rps7 (Small ribosomal subunit protein eS7), Xenopus laevis

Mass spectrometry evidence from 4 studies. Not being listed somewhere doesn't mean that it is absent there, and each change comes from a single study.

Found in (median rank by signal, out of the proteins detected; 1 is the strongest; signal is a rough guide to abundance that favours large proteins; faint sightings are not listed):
* oocytes [#65 of 5100 (1 study)]
* animal cap blastomeres [#130 of 740 (1 study)]

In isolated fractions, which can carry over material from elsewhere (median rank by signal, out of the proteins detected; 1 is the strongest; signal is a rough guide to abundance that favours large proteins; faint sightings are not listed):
* egg extract, sucrose gradient fraction [#140 of 2000 (1 study)]

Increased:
* dexamethasone (24 h) vs not induced — Xenopus laevis A6-MCI kidney epithelial cells (inducible Multicilin) — 1.5-fold (n=3)